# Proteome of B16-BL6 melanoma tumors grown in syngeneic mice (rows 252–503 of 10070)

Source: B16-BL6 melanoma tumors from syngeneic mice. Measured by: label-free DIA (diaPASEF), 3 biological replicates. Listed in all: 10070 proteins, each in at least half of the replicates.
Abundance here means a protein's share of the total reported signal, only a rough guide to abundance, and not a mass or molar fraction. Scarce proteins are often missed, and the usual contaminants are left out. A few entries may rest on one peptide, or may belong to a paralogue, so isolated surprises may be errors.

| rank | gene | name | abundance (ppm) |
| --- | --- | --- | --- |
| 252 | Atp1b3 | Sodium/potassium-transporting ATPase subunit beta-3 | 730 |
| 253 | Hk1 | Hexokinase-1 | 730 |
| 254 | Sdhb | Succinate dehydrogenase [ubiquinone] iron-sulfur subunit, mitochondrial | 730 |
| 255 | Rps10 | Small ribosomal subunit protein eS10 | 720 |
| 256 | Cct7 | T-complex protein 1 subunit eta | 720 |
| 257 | Atp6v1a | V-type proton ATPase catalytic subunit A | 720 |
| 258 | Tmod1 | Tropomodulin-1 | 720 |
| 259 | Hint1 | Adenosine 5'-monophosphoramidase HINT1 | 720 |
| 260 | Gnai2 | Guanine nucleotide-binding protein G(i) subunit alpha-2 | 720 |
| 261 | Hpx | Hemopexin | 720 |
| 262 | Rpl23a | Large ribosomal subunit protein uL23 | 720 |
| 263 | Mlec | Malectin | 710 |
| 264 | Ybx3 | Y-box-binding protein 3 | 700 |
| 265 | Tfrc | Transferrin receptor protein 1 | 700 |
| 266 | Atp6v1g1 | V-type proton ATPase subunit G 1 | 700 |
| 267 | Naca | Nascent polypeptide-associated complex subunit alpha, muscle-specific form | 700 |
| 268 | Pdha1 | Pyruvate dehydrogenase E1 component subunit alpha, somatic form, mitochondrial | 700 |
| 269 | Ftl1 | Ferritin light chain 1 | 700 |
| 270 | Chchd3 | MICOS complex subunit Mic19 | 690 |
| 271 | Atp5f1e | ATP synthase F(1) complex subunit epsilon, mitochondrial | 690 |
| 272 | Atp6v1g2 | V-type proton ATPase subunit G 2 | 690 |
| 273 | Ephx1 | Epoxide hydrolase 1 | 680 |
| 274 | Slc3a2 | Amino acid transporter heavy chain SLC3A2 | 680 |
| 275 | Eef1b | Elongation factor 1-beta | 680 |
| 276 | Snd1 | Staphylococcal nuclease domain-containing protein 1 | 680 |
| 277 | Samm50 | Sorting and assembly machinery component 50 homolog | 680 |
| 278 | Pa2g4 | Proliferation-associated protein 2G4 | 680 |
| 279 | Rpl5 | Large ribosomal subunit protein uL18 | 670 |
| 280 | Ndufs1 | NADH-ubiquinone oxidoreductase 75 kDa subunit, mitochondrial | 670 |
| 281 | Wdr1 | WD repeat-containing protein 1 | 670 |
| 282 | Nemf | Ribosome quality control complex subunit NEMF | 670 |
| 283 | Ywhaq | 14-3-3 protein theta | 670 |
| 284 | Etfa | Electron transfer flavoprotein subunit alpha, mitochondrial | 660 |
| 285 | Rps19 | Small ribosomal subunit protein eS19 | 660 |
| 286 | Ogdh | 2-oxoglutarate dehydrogenase complex component E1 | 660 |
| 287 | Rpl17 | Large ribosomal subunit protein uL22 | 660 |
| 288 | Napa | Alpha-soluble NSF attachment protein | 660 |
| 289 | Cycs | Cytochrome c, somatic | 660 |
| 290 | Rab2a | Ras-related protein Rab-2A | 660 |
| 291 | Ube2n | Ubiquitin-conjugating enzyme E2 N | 660 |
| 292 | Arpc4 | Actin-related protein 2/3 complex subunit 4 | 650 |
| 293 | Rac1 | Ras-related C3 botulinum toxin substrate 1 | 650 |
| 294 | Dhx9 | ATP-dependent RNA helicase A | 650 |
| 295 | Rpl34 | Large ribosomal subunit protein eL34 | 650 |
| 296 | Rpl3 | Large ribosomal subunit protein uL3 | 650 |
| 297 | Shmt2 | Serine hydroxymethyltransferase, mitochondrial | 640 |
| 298 | Actr3 | Actin-related protein 3 | 640 |
| 299 | Cct4 | T-complex protein 1 subunit delta | 640 |
| 300 | Lman2 | Vesicular integral-membrane protein VIP36 | 640 |
| 301 | Suclg1 | Succinate--CoA ligase [ADP/GDP-forming] subunit alpha, mitochondrial | 630 |
| 302 | Nono | Non-POU domain-containing octamer-binding protein | 630 |
| 303 | Rpl12 | Large ribosomal subunit protein uL11 | 620 |
| 304 | Tuba3a | Tubulin alpha-3 chain | 620 |
| 305 | Cct6a | T-complex protein 1 subunit zeta | 610 |
| 306 | Hsd17b12 | Very-long-chain 3-oxoacyl-CoA reductase | 610 |
| 307 | Ndufa13 | NADH dehydrogenase [ubiquinone] 1 alpha subcomplex subunit 13 | 610 |
| 308 | Itgb1 | Integrin beta-1 | 610 |
| 309 | Rps7 | Small ribosomal subunit protein eS7 | 610 |
| 310 | Fabp5 | Fatty acid-binding protein 5 | 610 |
| 311 | Ndufa4 | Cytochrome c oxidase subunit NDUFA4 | 600 |
| 312 | Tardbp | TAR DNA-binding protein 43 | 600 |
| 313 | Fh | Fumarate hydratase, mitochondrial | 600 |
| 314 | Rps27 | Small ribosomal subunit protein eS27 | 590 |
| 315 | Rpl36 | Large ribosomal subunit protein eL36 | 590 |
| 316 | Tmx1 | Thioredoxin-related transmembrane protein 1 | 580 |
| 317 | Serpina3k | Serine protease inhibitor A3K | 580 |
| 318 | Cyb5r3 | NADH-cytochrome b5 reductase 3 | 570 |
| 319 | Dars1 | Aspartate--tRNA ligase, cytoplasmic | 570 |
| 320 | Rpl27 | Large ribosomal subunit protein eL27 | 570 |
| 321 | Tmed10 | Transmembrane emp24 domain-containing protein 10 | 570 |
| 322 | Tufm | Elongation factor Tu, mitochondrial | 570 |
| 323 | Ddx5 | Probable ATP-dependent RNA helicase DDX5 | 570 |
| 324 | Ak2 | Adenylate kinase 2, mitochondrial | 570 |
| 325 | Ddx39b | Spliceosome RNA helicase Ddx39b | 570 |
| 326 | Ube2v1 | Ubiquitin-conjugating enzyme E2 variant 1 | 570 |
| 327 | Prdx3 | Thioredoxin-dependent peroxide reductase, mitochondrial | 570 |
| 328 | Rps23 | Small ribosomal subunit protein uS12 | 570 |
| 329 | Erp29 | Endoplasmic reticulum resident protein 29 | 570 |
| 330 | Mmaa | Methylmalonic aciduria type A homolog, mitochondrial | 560 |
| 331 | Rab11b | Ras-related protein Rab-11B | 560 |
| 332 | Mthfd1l | Monofunctional C1-tetrahydrofolate synthase, mitochondrial | 560 |
| 333 | Tecr | Very-long-chain enoyl-CoA reductase | 560 |
| 334 | Rps15a | Small ribosomal subunit protein uS8 | 560 |
| 335 | Cyb5b | Cytochrome b5 type B | 560 |
| 336 | Myh10 | Myosin-10 | 560 |
| 337 | Uggt1 | UDP-glucose:glycoprotein glucosyltransferase 1 | 560 |
| 338 | Psmd8 | 26S proteasome non-ATPase regulatory subunit 8 | 560 |
| 339 | Myl12b | Myosin regulatory light chain 12B | 550 |
| 340 | Prph | Peripherin | 550 |
| 341 | Atp5pf | ATP synthase peripheral stalk subunit F6, mitochondrial | 550 |
| 342 | Hk2 | Hexokinase-2 | 550 |
| 343 | Got1 | Aspartate aminotransferase, cytoplasmic | 550 |
| 344 | Aldh18a1 | Delta-1-pyrroline-5-carboxylate synthase | 540 |
| 345 | Ywhah | 14-3-3 protein eta | 540 |
| 346 | Ndufs2 | NADH dehydrogenase [ubiquinone] iron-sulfur protein 2, mitochondrial | 540 |
| 347 | Vapb | Vesicle-associated membrane protein-associated protein B | 540 |
| 348 | Fgb | Fibrinogen beta chain | 540 |
| 349 | Pdha2 | Pyruvate dehydrogenase E1 component subunit alpha, testis-specific form, mitochondrial | 540 |
| 350 | Ostc | Oligosaccharyltransferase complex subunit OSTC | 530 |
| 351 | Uap1l1 | UDP-N-acetylhexosamine pyrophosphorylase-like protein 1 | 530 |
| 352 | Rpl23 | Large ribosomal subunit protein uL14 | 530 |
| 353 | Ssr1 | Translocon-associated protein subunit alpha | 530 |
| 354 | Srsf4 | Serine/arginine-rich splicing factor 4 | 530 |
| 355 | Sar1b | Small COPII coat GTPase SAR1B | 530 |
| 356 | Msn | Moesin | 530 |
| 357 | Akr1b1 | Aldo-keto reductase family 1 member B1 | 530 |
| 358 | Ppp1cc | Serine/threonine-protein phosphatase PP1-gamma catalytic subunit | 520 |
| 359 | Rpl26 | Large ribosomal subunit protein uL24 | 520 |
| 360 | Prkcsh | Glucosidase 2 subunit beta | 520 |
| 361 | Col4a3 | Collagen alpha-3(IV) chain | 520 |
| 362 | Rbbp4 | Histone-binding protein RBBP4 | 520 |
| 363 | Rab6a | Ras-related protein Rab-6A | 520 |
| 364 | Maoa | Amine oxidase [flavin-containing] A | 520 |
| 365 | Arl8b | ADP-ribosylation factor-like protein 8B | 520 |
| 366 | Cox7c | Cytochrome c oxidase subunit 7C, mitochondrial | 520 |
| 367 | Fbl | rRNA 2'-O-methyltransferase fibrillarin | 510 |
| 368 | Pzp | Pregnancy zone protein | 510 |
| 369 | Myh11 | Myosin-11 | 510 |
| 370 | Spcs2 | Signal peptidase complex subunit 2 | 510 |
| 371 | Gars1 | Glycine--tRNA ligase | 510 |
| 372 | Rpl32 | Large ribosomal subunit protein eL32 | 510 |
| 373 | Hyou1 | Hypoxia up-regulated protein 1 | 500 |
| 374 | Tkt | Transketolase | 500 |
| 375 | Snrpb | Small nuclear ribonucleoprotein-associated protein B | 500 |
| 376 | Rps28 | Small ribosomal subunit protein eS28 | 500 |
| 377 | Srsf6 | Serine/arginine-rich splicing factor 6 | 500 |
| 378 | Fga | Fibrinogen alpha chain | 500 |
| 379 | H1-4 | Histone H1.4 | 500 |
| 380 | Ptdss2 | Phosphatidylserine synthase 2 | 500 |
| 381 | Actn4 | Alpha-actinin-4 | 500 |
| 382 | Atp6v1e1 | V-type proton ATPase subunit E 1 | 500 |
| 383 | Rpl24 | Large ribosomal subunit protein eL24 | 490 |
| 384 | Asah1 | Acid ceramidase | 490 |
| 385 | Dlst | Dihydrolipoyllysine-residue succinyltransferase component of 2-oxoglutarate dehydrogenase complex, mitochondrial | 490 |
| 386 | Uba1 | Ubiquitin-like modifier-activating enzyme 1 | 490 |
| 387 | Anp32b | Acidic leucine-rich nuclear phosphoprotein 32 family member B | 490 |
| 388 | Slc4a1 | Band 3 anion transport protein | 490 |
| 389 | Por | NADPH--cytochrome P450 reductase | 480 |
| 390 | Bcap31 | B-cell receptor-associated protein 31 | 480 |
| 391 | Ndufs3 | NADH dehydrogenase [ubiquinone] iron-sulfur protein 3, mitochondrial | 480 |
| 392 | Khsrp | Far upstream element-binding protein 2 | 480 |
| 393 | Sf3b3 | Splicing factor 3B subunit 3 | 480 |
| 394 | Ndufv2 | NADH dehydrogenase [ubiquinone] flavoprotein 2, mitochondrial | 480 |
| 395 | Sod1 | Superoxide dismutase [Cu-Zn] | 470 |
| 396 | Gnb2 | Guanine nucleotide-binding protein G(I)/G(S)/G(T) subunit beta-2 | 470 |
| 397 | Nceh1 | Neutral cholesterol ester hydrolase 1 | 470 |
| 398 | Vapa | Vesicle-associated membrane protein-associated protein A | 470 |
| 399 | Sec11a | Signal peptidase complex catalytic subunit SEC11A | 470 |
| 400 | Ncstn | Nicastrin | 460 |
| 401 | Eps8 | Epidermal growth factor receptor kinase substrate 8 | 460 |
| 402 | Prdx6 | Peroxiredoxin-6 | 460 |
| 403 | Set | Protein SET | 460 |
| 404 | Pgrmc1 | Membrane-associated progesterone receptor component 1 | 460 |
| 405 | Slc16a1 | Monocarboxylate transporter 1 | 460 |
| 406 | Uqcrh | Cytochrome b-c1 complex subunit 6, mitochondrial | 460 |
| 407 | Hm13 | Signal peptide peptidase | 460 |
| 408 | Sgpl1 | Sphingosine-1-phosphate lyase 1 | 460 |
| 409 | Rps20 | Small ribosomal subunit protein uS10 | 460 |
| 410 | Slc2a1 | Solute carrier family 2, facilitated glucose transporter member 1 | 460 |
| 411 | Snrpe | Small nuclear ribonucleoprotein E | 460 |
| 412 | Lta4h | Leukotriene A-4 hydrolase | 450 |
| 413 | Hnrnpf | Heterogeneous nuclear ribonucleoprotein F | 450 |
| 414 | Nap1l4 | Nucleosome assembly protein 1-like 4 | 450 |
| 415 | Ewsr1 | RNA-binding protein EWS | 450 |
| 416 | P4ha1 | Prolyl 4-hydroxylase subunit alpha-1 | 450 |
| 417 | Snu13 | NHP2-like protein 1 | 450 |
| 418 | Snrpd3 | Small nuclear ribonucleoprotein Sm D3 | 450 |
| 419 | Pfkl | ATP-dependent 6-phosphofructokinase, liver type | 440 |
| 420 | Rps26 | Small ribosomal subunit protein eS26 | 440 |
| 421 | Snrpd2 | Small nuclear ribonucleoprotein Sm D2 | 440 |
| 422 | Myadm | Myeloid-associated differentiation marker | 440 |
| 423 | Nsf | Vesicle-fusing ATPase | 440 |
| 424 | Ywhag | 14-3-3 protein gamma | 430 |
| 425 | Dld | Dihydrolipoyl dehydrogenase, mitochondrial | 430 |
| 426 | mt-Nd3 | NADH-ubiquinone oxidoreductase chain 3 | 430 |
| 427 | Ndufb5 | NADH dehydrogenase [ubiquinone] 1 beta subcomplex subunit 5, mitochondrial | 430 |
| 428 | C1qbp | Complement component 1 Q subcomponent-binding protein, mitochondrial | 430 |
| 429 | Gnas | Guanine nucleotide-binding protein G(s) subunit alpha isoforms short | 430 |
| 430 | Krtcap2 | Dolichyl-diphosphooligosaccharide--protein glycosyltransferase subunit KCP2 | 430 |
| 431 | Marcks | Myristoylated alanine-rich C-kinase substrate | 430 |
| 432 | Cct2 | T-complex protein 1 subunit beta | 430 |
| 433 | Uqcrb | Cytochrome b-c1 complex subunit 7 | 430 |
| 434 | Sf3b1 | Splicing factor 3B subunit 1 | 420 |
| 435 | Tmpo | Lamina-associated polypeptide 2, isoforms beta/delta/epsilon/gamma | 420 |
| 436 | Mybbp1a | Myb-binding protein 1A | 420 |
| 437 | Epb41l2 | Band 4.1-like protein 2 | 420 |
| 438 | Cyp51a1 | Lanosterol 14-alpha demethylase | 420 |
| 439 | Hibadh | 3-hydroxyisobutyrate dehydrogenase, mitochondrial | 420 |
| 440 | Mrpl12 | Large ribosomal subunit protein bL12m | 420 |
| 441 | Pcna | Proliferating cell nuclear antigen | 420 |
| 442 | Rplp1 | Large ribosomal subunit protein P1 | 420 |
| 443 | Anp32a | Acidic leucine-rich nuclear phosphoprotein 32 family member A | 420 |
| 444 | Suclg2 | Succinate--CoA ligase [GDP-forming] subunit beta, mitochondrial | 420 |
| 445 | Lrpprc | Leucine-rich PPR motif-containing protein, mitochondrial | 420 |
| 446 | Actr2 | Actin-related protein 2 | 410 |
| 447 | Tubb5 | Tubulin beta-5 chain | 410 |
| 448 | Sfpq | Splicing factor, proline- and glutamine-rich | 410 |
| 449 | Ndufa9 | NADH dehydrogenase [ubiquinone] 1 alpha subcomplex subunit 9, mitochondrial | 410 |
| 450 | Dnajb11 | DnaJ homolog subfamily B member 11 | 410 |
| 451 | Sptb | Spectrin beta chain, erythrocytic | 410 |
| 452 | Rab18 | Ras-related protein Rab-18 | 410 |
| 453 | Rpl10a | Large ribosomal subunit protein uL1 | 410 |
| 454 | Elob | Elongin-B | 410 |
| 455 | St13 | Hsc70-interacting protein | 400 |
| 456 | Sub1 | Activated RNA polymerase II transcriptional coactivator p15 | 400 |
| 457 | Ilf2 | Interleukin enhancer-binding factor 2 | 400 |
| 458 | Psma7 | Proteasome subunit alpha type-7 | 400 |
| 459 | Eif5a | Eukaryotic translation initiation factor 5A-1 | 400 |
| 460 | Fn1 | Fibronectin | 400 |
| 461 | Eif3c | Eukaryotic translation initiation factor 3 subunit C | 400 |
| 462 | Calm1/Calm2/Calm3 | Calmodulin-1 | 390 |
| 463 | Rps11 | Small ribosomal subunit protein uS17 | 390 |
| 464 | Ddx3x | ATP-dependent RNA helicase DDX3X | 390 |
| 465 | Fam162a | Protein FAM162A | 390 |
| 466 | Arhgdib | Rho GDP-dissociation inhibitor 2 | 390 |
| 467 | Ssb | Lupus La protein homolog | 390 |
| 468 | Erlin2 | Erlin-2 | 390 |
| 469 | Vamp8 | Vesicle-associated membrane protein 8 | 390 |
| 470 | Ppp2cb | Serine/threonine-protein phosphatase 2A catalytic subunit beta isoform | 390 |
| 471 | Cotl1 | Coactosin-like protein | 390 |
| 472 | Capza2 | F-actin-capping protein subunit alpha-2 | 390 |
| 473 | Apoo | MICOS complex subunit Mic26 | 390 |
| 474 | Capg | Macrophage-capping protein | 390 |
| 475 | Trap1 | Heat shock protein 75 kDa, mitochondrial | 380 |
| 476 | Lonp1 | Lon protease homolog, mitochondrial | 380 |
| 477 | Txnrd1 | Thioredoxin reductase 1, cytoplasmic | 380 |
| 478 | Rbm3 | RNA-binding protein 3 | 380 |
| 479 | Rpl35a | Large ribosomal subunit protein eL33 | 380 |
| 480 | Ruvbl1 | RuvB-like 1 | 380 |
| 481 | Sars1 | Serine--tRNA ligase, cytoplasmic | 380 |
| 482 | Dync1h1 | Cytoplasmic dynein 1 heavy chain 1 | 380 |
| 483 | Snrnp70 | U1 small nuclear ribonucleoprotein 70 kDa | 380 |
| 484 | Dbi | Acyl-CoA-binding protein | 380 |
| 485 | Cd44 | CD44 antigen | 380 |
| 486 | Gtf2i | General transcription factor II-I | 380 |
| 487 | Flna | Filamin-A | 380 |
| 488 | Serbp1 | SERPINE1 mRNA-binding protein 1 | 380 |
| 489 | Syngr1 | Synaptogyrin-1 | 370 |
| 490 | Rpl35 | Large ribosomal subunit protein uL29 | 370 |
| 491 | Myh14 | Myosin-14 | 370 |
| 492 | Syt5 | Synaptotagmin-5 | 370 |
| 493 | Nucb1 | Nucleobindin-1 | 370 |
| 494 | Rtn3 | Reticulon-3 | 370 |
| 495 | Hsd17b11 | Estradiol 17-beta-dehydrogenase 11 | 370 |
| 496 | Cnpy2 | Protein canopy homolog 2 | 370 |
| 497 | Sptan1 | Spectrin alpha chain, non-erythrocytic 1 | 370 |
| 498 | Nomo1 | BOS complex subunit NOMO1 | 370 |
| 499 | Nars1 | Asparagine--tRNA ligase, cytoplasmic | 370 |
| 500 | Tmem109 | Voltage-gated monoatomic cation channel TMEM109 | 370 |
| 501 | Dnaja2 | DnaJ homolog subfamily A member 2 | 360 |
| 502 | Fgg | Fibrinogen gamma chain | 360 |
| 503 | Uqcr10 | Cytochrome b-c1 complex subunit 9 | 360 |